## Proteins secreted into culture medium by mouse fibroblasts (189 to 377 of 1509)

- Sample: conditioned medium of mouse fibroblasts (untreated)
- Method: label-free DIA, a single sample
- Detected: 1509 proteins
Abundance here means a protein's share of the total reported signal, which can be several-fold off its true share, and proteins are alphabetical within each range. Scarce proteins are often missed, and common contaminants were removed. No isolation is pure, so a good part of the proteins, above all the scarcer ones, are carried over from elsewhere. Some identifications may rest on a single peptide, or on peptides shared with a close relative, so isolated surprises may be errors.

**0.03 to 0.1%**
Gene	Accession	Description	Annotated in
Aars1	Q8BGQ7	Alanine--tRNA ligase, cytoplasmic	cytoplasm and nucleus
Actr2	P61161	Actin-related protein 2	cytoplasm and cytoskeleton
Actr3	Q99JY9	Actin-related protein 3	cytoplasm and cytoskeleton
Aebp1	Q640N1	Adipocyte enhancer-binding protein 1	secreted and cytoplasm
Ahsa1	Q8BK64	Activator of 90 kDa heat shock protein ATPase homolog 1	cytoplasm and cytosol
Aimp1	P31230	Aminoacyl tRNA synthase complex-interacting multifunctional protein 1	nucleus and cytoplasm
Ak3	Q9WTP7	GTP:AMP phosphotransferase AK3, mitochondrial	mitochondrion
Akr1b8	P45377	Aldose reductase-related protein 2	cytoplasm
Akr1e2	Q9DCT1	1,5-anhydro-D-fructose reductase	cytoplasm
Anxa2	P07356	Annexin A2	secreted and extracellular space
Anxa5	P48036	Annexin A5	
Apeh	Q8R146	Acylamino-acid-releasing enzyme	cytoplasm
App	P12023	Amyloid-beta precursor protein	cell membrane and membrane
Aprt	P08030	Adenine phosphoribosyltransferase	cytoplasm
Arpc4	P59999	Actin-related protein 2/3 complex subunit 4	cytoplasm and cytoskeleton
Arpc5	Q9CPW4	Actin-related protein 2/3 complex subunit 5	cytoplasm and cytoskeleton
Asah1	Q9WV54	Acid ceramidase	lysosome and secreted
Atp6v1b2	P62814	V-type proton ATPase subunit B, brain isoform	apical cell membrane and melanosome
C1ra	Q8CG16	Complement C1r-A subcomponent	secreted and cell surface
C3	P01027	Complement C3	secreted and cell surface
Cald1	E9QA15	Caldesmon 1	
Cap1	P40124	Adenylyl cyclase-associated protein 1	cell membrane
Capza2	P47754	F-actin-capping protein subunit alpha-2	
Ccdc80	Q8R2G6	Coiled-coil domain-containing protein 80	secreted and extracellular space
Ccn3	Q64299	CCN family member 3	secreted and cytoplasm
Ccn5	Q9Z0G4	CCN family member 5	secreted
Cct8	P42932	T-complex protein 1 subunit theta	cytoplasm and cytoskeleton
Cdh2	P15116	Cadherin-2	cell membrane and sarcolemma
Cdv3	Q4VAA2	Protein CDV3	cytoplasm
Cemip	Q8BI06	Cell migration-inducing and hyaluronan-binding protein	nucleus and cytoplasm
Cilp	Q66K08	Cartilage intermediate layer protein 1	secreted and extracellular space
Clic1	Q9Z1Q5	Chloride intracellular channel protein 1	nucleus and cytoplasm
Cltc	Q68FD5	Clathrin heavy chain 1	cytoplasmic vesicle membrane and membrane
Clu	Q06890	Clusterin	secreted and nucleus
Cmpk1	Q9DBP5	UMP-CMP kinase	nucleus and cytoplasm
Cndp2	Q9D1A2	Cytosolic non-specific dipeptidase	cytoplasm
Cnn3	Q9DAW9	Calponin-3	
Col12a1	Q60847	Collagen alpha-1(XII) chain	secreted and extracellular space
Col14a1	Q80X19	Collagen alpha-1(XIV) chain	secreted and extracellular space
Col6a1	Q04857	Collagen alpha-1(VI) chain	secreted and extracellular space
Coro1a	O89053	Coronin-1A	cytoplasm and cytoskeleton
Cox5a	P12787	Cytochrome c oxidase subunit 5A, mitochondrial	mitochondrion
Cpe	Q00493	Carboxypeptidase E	cytoplasmic vesicle and secretory vesicle
Cpq	Q9WVJ3	Carboxypeptidase Q	endoplasmic reticulum and Golgi
Ctsz	Q9WUU7	Cathepsin Z	lysosome
Cuta	Q9CQ89	Protein CutA	
Cycs	P62897	Cytochrome c, somatic	mitochondrion
Dbi	P31786	Acyl-CoA-binding protein	endoplasmic reticulum and Golgi
Dctn2	Q99KJ8	Dynactin subunit 2	cytoplasm and cytoskeleton
Decr1	Q9CQ62	2,4-dienoyl-CoA reductase [(3E)-enoyl-CoA-producing], mitochondrial	mitochondrion
Dld	O08749	Dihydrolipoyl dehydrogenase, mitochondrial	mitochondrion and nucleus
Ecm1	Q61508	Extracellular matrix protein 1	secreted and extracellular space
Eef1d	P57776	Elongation factor 1-delta	nucleus
Eef1g	Q9D8N0	Elongation factor 1-gamma	
Eif2s1	Q6ZWX6	Eukaryotic translation initiation factor 2 subunit 1	cytoplasm and stress granule
Eif2s3x	Q9Z0N1	Eukaryotic translation initiation factor 2 subunit 3, X-linked	cytoplasm and cytosol
Eif4h	Q9WUK2	Eukaryotic translation initiation factor 4H	cytoplasm and perinuclear region
Eml2	Q7TNG5	Echinoderm microtubule-associated protein-like 2	cytoplasm and cytoskeleton
Erp44	Q9D1Q6	Endoplasmic reticulum resident protein 44	endoplasmic reticulum
Etf1	Q8BWY3	Eukaryotic peptide chain release factor subunit 1	cytoplasm
Ewsr1	Q61545	RNA-binding protein EWS	nucleus and cytoplasm
Fabp3	P11404	Fatty acid-binding protein, heart	cytoplasm
Fbln1	Q08879	Fibulin-1	secreted and extracellular space
Fkbp10	Q61576	Peptidyl-prolyl cis-trans isomerase FKBP10	endoplasmic reticulum
Fkbp2	P45878	Peptidyl-prolyl cis-trans isomerase FKBP2	endoplasmic reticulum
Fkbp9	Q9Z247	Peptidyl-prolyl cis-trans isomerase FKBP9	endoplasmic reticulum
Flnb	Q80X90	Filamin-B	cytoplasm and cell cortex
Flnc	Q8VHX6	Filamin-C	cytoplasm and membrane
G6pdx	Q00612	Glucose-6-phosphate 1-dehydrogenase X	cytoplasm and cytosol
Gba1	P17439	Lysosomal acid glucosylceramidase	lysosome
Gdi1	P50396	Rab GDP dissociation inhibitor alpha	cytoplasm and Golgi
Glud1	P26443	Glutamate dehydrogenase 1, mitochondrial	mitochondrion and endoplasmic reticulum
Gns	Q8BFR4	N-acetylglucosamine-6-sulfatase	lysosome
Gpi	P06745	Glucose-6-phosphate isomerase	cytoplasm and secreted
Gsta2	P10648	Glutathione S-transferase A2	
H1-0	P10922	Histone H1.0	nucleus and chromosome
H3-5	P02301	Histone H3.3C	nucleus and chromosome
Hdgf	P51859	Hepatoma-derived growth factor	nucleus and cytoplasm
Hmgb1	P63158	High mobility group protein B1	nucleus and cytoplasm
Hnrnpa1	P49312	Heterogeneous nuclear ribonucleoprotein A1	nucleus and cytoplasm
Hnrnpc	Q9Z204	Heterogeneous nuclear ribonucleoproteins C1/C2	nucleus
Hnrnpk	P61979	Heterogeneous nuclear ribonucleoprotein K	cytoplasm and nucleus
Hnrnpl	Q8R081	Heterogeneous nuclear ribonucleoprotein L	nucleus and nucleoplasm
Hsp90aa1	P07901	Heat shock protein HSP 90-alpha	nucleus and cytoplasm
Hspa4	Q61316	Heat shock 70 kDa protein 4	cytoplasm
Hspa9	P38647	Stress-70 protein, mitochondrial	mitochondrion and nucleus
Hspe1	Q64433	10 kDa heat shock protein, mitochondrial	mitochondrion
Htra1	Q9R118	Serine protease HTRA1	cell membrane and secreted
Idh1	O88844	Isocitrate dehydrogenase [NADP] cytoplasmic	cytoplasm and cytosol
Igfbp3	P47878	Insulin-like growth factor-binding protein 3	secreted
Impa1	O55023	Inositol monophosphatase 1	cytoplasm
Iqgap1	Q9JKF1	Ras GTPase-activating-like protein IQGAP1	cell membrane and nucleus
Khsrp	Q3U0V1	Far upstream element-binding protein 2	nucleus and cytoplasm
Lama2	Q60675	Laminin subunit alpha-2	secreted and extracellular space
Lama4	P97927	Laminin subunit alpha-4	secreted and extracellular space
Lamb1	P02469	Laminin subunit beta-1	secreted and extracellular space
Lap3	Q9CPY7	Cytosol aminopeptidase	cytoplasm
Lgals3	P16110	Galectin-3	cytoplasm and nucleus
Lgals3bp	Q07797	Galectin-3-binding protein	secreted and extracellular space
Lima1	Q9ERG0	LIM domain and actin-binding protein 1	cytoplasm and cell junction
Loxl1	P97873	Lysyl oxidase homolog 1	secreted and extracellular space
Lta4h	P24527	Leukotriene A-4 hydrolase	cytoplasm
Ltbp1	Q8CG19	Latent-transforming growth factor beta-binding protein 1	secreted and extracellular space
Man2b1	O09159	Lysosomal alpha-mannosidase	lysosome
Map1a	Q9QYR6	Microtubule-associated protein 1A	cytoplasm and cytoskeleton
Mfge8	P21956	Lactadherin	membrane and secreted
Mmp12	P34960	Macrophage metalloelastase	secreted and extracellular space
Mtpn	P62774	Myotrophin	cytoplasm and nucleus
Mydgf	Q9CPT4	Myeloid-derived growth factor	secreted and endoplasmic reticulum
Myh10	Q61879	Myosin-10	cell projection and lamellipodium
Naca	P70670	Nascent polypeptide-associated complex subunit alpha, muscle-specific form	cytoplasm and nucleus
Nagk	Q9QZ08	N-acetyl-D-glucosamine kinase	
Ncam1	P13595	Neural cell adhesion molecule 1	cell membrane
Nono	Q99K48	Non-POU domain-containing octamer-binding protein	nucleus and nucleolus
Npm1	Q61937	Nucleophosmin	nucleus and nucleolus
Nppa	P05125	Natriuretic peptides A	secreted and perikaryon
Nucb1	Q02819	Nucleobindin-1	Golgi and cytoplasm
Nucb2	P81117	Nucleobindin-2	cytoplasm and perikaryon
Nudt5	Q9JKX6	ADP-sugar pyrophosphatase	nucleus
Ogn	Q62000	Mimecan	secreted and extracellular space
P4ha1	Q60715	Prolyl 4-hydroxylase subunit alpha-1	endoplasmic reticulum
P4hb	P09103	Protein disulfide-isomerase	endoplasmic reticulum and melanosome
Pa2g4	P50580	Proliferation-associated protein 2G4	cytoplasm and nucleus
Pabpc1	P29341	Polyadenylate-binding protein 1	cytoplasm and stress granule
Pdcd6ip	Q9WU78	Programmed cell death 6-interacting protein	cytoplasm and cytosol
Pdia4	P08003	Protein disulfide-isomerase A4	endoplasmic reticulum and melanosome
Pdlim7	Q3TJD7	PDZ and LIM domain protein 7	cytoplasm and cytoskeleton
Pgm2	Q7TSV4	Phosphopentomutase	cytoplasm and cytosol
Pgrmc1	O55022	Membrane-associated progesterone receptor component 1	microsome membrane and endoplasmic reticulum
Pld3	O35405	5'-3' exonuclease PLD3	endoplasmic reticulum and lysosome
Plec	Q9QXS1	Plectin	cytoplasm and cytoskeleton
Plod2	Q9R0B9	Procollagen-lysine,2-oxoglutarate 5-dioxygenase 2	rough endoplasmic reticulum membrane
Plxnb2	B2RXS4	Plexin-B2	cell membrane
Pnp	P23492	Purine nucleoside phosphorylase	cytoplasm
Prdx6b	Q8BG37	Peroxiredoxin-6	
Psma7	Q9Z2U0	Proteasome subunit alpha type-7	cytoplasm and nucleus
Psmb1	O09061	Proteasome subunit beta type-1	cytoplasm and nucleus
Psmd4	O35226	26S proteasome non-ATPase regulatory subunit 4	
Rab1a	P62821	Ras-related protein Rab-1A	Golgi and endoplasmic reticulum
Rack1	P68040	Small ribosomal subunit protein RACK1	cell membrane and cytoplasm
Rad23b	P54728	UV excision repair protein RAD23 homolog B	nucleus and cytoplasm
Ran	P62827	GTP-binding nuclear protein Ran	nucleus and cytoplasm
Rbm3	O89086	RNA-binding protein 3	nucleus and cytoplasm
Rbp1	Q00915	Retinol-binding protein 1	cytoplasm and lipid droplet
Rcn3	Q8BH97	Reticulocalbin-3	endoplasmic reticulum
Rhoa	Q9QUI0	Transforming protein RhoA	cell membrane and cytoplasm
Rnase4	Q9JJH1	Ribonuclease 4	secreted
Rpl13	P47963	Large ribosomal subunit protein eL13	cytoplasm
Rpl14	Q9CR57	Large ribosomal subunit protein eL14	cytoplasm
Rpl24	Q8BP67	Large ribosomal subunit protein eL24	cytoplasm
Rpl27	P61358	Large ribosomal subunit protein eL27	cytoplasm and cytosol
Rpl35a	O55142	Large ribosomal subunit protein eL33	cytoplasm
Rpl5	P47962	Large ribosomal subunit protein uL18	cytoplasm and nucleus
Rps11	P62281	Small ribosomal subunit protein uS17	cytoplasm and nucleus
Rps12	P63323	Small ribosomal subunit protein eS12	nucleus and nucleolus
Rps14	P62264	Small ribosomal subunit protein uS11	cytoplasm and nucleus
Rps16	P14131	Small ribosomal subunit protein uS9	cytoplasm and nucleus
Rps2	P25444	Small ribosomal subunit protein uS5	cytoplasm and nucleus
Rps24	P62849	Small ribosomal subunit protein eS24	cytoplasm and nucleus
Rps25	P62852	Small ribosomal subunit protein eS25	cytoplasm
Rps26	P62855	Small ribosomal subunit protein eS26	cytoplasm and cytosol
Rps3a	P97351	Small ribosomal subunit protein eS1	cytoplasm and nucleus
Rps9	Q6ZWN5	Small ribosomal subunit protein uS4	cytoplasm and nucleus
Sec23b	Q9D662	Protein transport protein Sec23B	cytoplasmic vesicle and copii-coated vesicle membrane
Sec31a	Q3UPL0	Protein transport protein Sec31A	cytoplasm and cytoplasmic vesicle
Septin2	P42208	Septin-2	cytoplasm and cytoskeleton
Sfpq	Q8VIJ6	Splicing factor, proline- and glutamine-rich	nucleus and cytoplasm
Snd1	Q78PY7	Staphylococcal nuclease domain-containing protein 1	cytoplasm and nucleus
Spp1	P10923	Osteopontin	secreted
Srm	Q64674	Spermidine synthase	
Srpx2	Q8R054	Sushi repeat-containing protein SRPX2	secreted and cytoplasm
Stip1	Q60864	Stress-induced-phosphoprotein 1	cytoplasm and nucleus
Suclg2	Q9Z2I8	Succinate--CoA ligase [GDP-forming] subunit beta, mitochondrial	mitochondrion
Svep1	A2AVA0	Sushi, von Willebrand factor type A, EGF and pentraxin domain-containing protein 1	secreted and nucleus
Tagln	P37804	Transgelin	cytoplasm
Timm8a1	Q9WVA2	Mitochondrial import inner membrane translocase subunit Tim8 A	mitochondrion
Tmpo	Q61033	Lamina-associated polypeptide 2, isoforms alpha/zeta	nucleus and chromosome
Tpm3-rs7	D3Z2H9	Tropomyosin 3, related sequence 7	
Txndc17	Q9CQM5	Thioredoxin domain-containing protein 17	cytoplasm
Txnl1	Q8CDN6	Thioredoxin-like protein 1	cytoplasm and nucleus
U2af2	P26369	Splicing factor U2AF 65 kDa subunit	nucleus
Uba1	Q02053	Ubiquitin-like modifier-activating enzyme 1	cytoplasm and mitochondrion
Ube2l3	P68037	Ubiquitin-conjugating enzyme E2 L3	nucleus and cytoplasm
Ube2n	P61089	Ubiquitin-conjugating enzyme E2 N	nucleus and cytoplasm
Ube2v2	Q9D2M8	Ubiquitin-conjugating enzyme E2 variant 2	
Ufm1	P61961	Ubiquitin-fold modifier 1	nucleus and cytoplasm
Vcp	Q01853	Transitional endoplasmic reticulum ATPase	cytoplasm and cytosol
Vps26a	P40336	Vacuolar protein sorting-associated protein 26A	cytoplasm and endosome membrane
Xpnpep1	Q6P1B1	Xaa-Pro aminopeptidase 1	cytoplasm and cytosol